CNTN5 Contactin-5, Homo sapiens [O94779]

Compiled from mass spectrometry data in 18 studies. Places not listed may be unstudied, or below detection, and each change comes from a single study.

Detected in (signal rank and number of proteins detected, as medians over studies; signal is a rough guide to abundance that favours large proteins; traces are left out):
- cerebrospinal fluid	rank 830 of 1200 (1 study)
- prefrontal cortex	rank 3100 of 8500 (1 study)
- iPSC-derived cardioids	rank 2500 of 4600 (1 study)
- iPSC-derived neurons	rank 3400 of 7600 (2 studies, 2900 to 3800)
- entorhinal cortex	rank 3200 of 4800 (1 study)
- iPSC-derived cortical neurons	rank 3200 of 4600 (1 study)
- cerebral cortex	rank 3500 of 5500 (1 study)
- CA1 region of hippocampus	rank 3500 of 5300 (1 study)
- perirhinal cortex	rank 3400 of 4900 (1 study)
- induced neurons	rank 4600 of 8000 (2 studies, 3600 to 5600)
- iPSC-derived dopaminergic neurons	rank 5000 of 8800 (1 study)

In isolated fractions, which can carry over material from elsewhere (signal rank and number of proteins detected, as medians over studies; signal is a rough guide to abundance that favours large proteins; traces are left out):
- plasma cells, cell surface	rank 160 of 3500 (1 study)

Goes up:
- 14 days of differentiation (PBS) vs undifferentiated — human neural stem cells differentiated in culture for 14 days vs human neural stem cells in culture — quantified only in PBS (n=3)
- Ngn2-induced neurons (18 days) vs hiPSCs — human hiPSC-derived Ngn2-induced neurons vs human hiPSCs — 17x (n=2)
- day 7 of neuronal induction vs undifferentiated iPSCs — human iPSC-derived cells carrying doxycycline-inducible NGN2, cultured feeder-free — quantified only in Day 7 neurons (n=3)
- day 14 of neuronal induction vs undifferentiated iPSCs — human iPSC-derived cells carrying doxycycline-inducible NGN2, cultured feeder-free — quantified only in Day 14 neurons (n=3)
- day 10 of neuronal differentiation vs undifferentiated iPSCs — human KOLF2.1J iPSCs differentiated into neurons in culture — quantified only in day 10 (n=5)
- day 14 of neuronal differentiation vs undifferentiated iPSCs — human KOLF2.1J iPSCs differentiated into neurons in culture — quantified only in day 14 (n=5)
- day 21 of neuronal differentiation vs undifferentiated iPSCs — human KOLF2.1J iPSCs differentiated into neurons in culture — quantified only in day 21 (n=5)
- day 28 of neuronal differentiation vs undifferentiated iPSCs — human KOLF2.1J iPSCs differentiated into neurons in culture — quantified only in day 28 (n=5)
- day 15 of differentiation vs day 0, wild type — human LUHMES cells differentiated towards neurons in culture — quantified only in WT day 15 (n=3)

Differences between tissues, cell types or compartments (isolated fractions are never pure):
- immune-enriched vs tumor-enriched cellular neighborhood — archival FFPE triple-negative breast cancer tissue, laser-microdissected cellular neighborhoods — 3.2x lower (n=4)
- isolated cerebral vessels vs bulk cortical tissue — cortical brain tissue of healthy adult humans — 7.6x higher (n=4)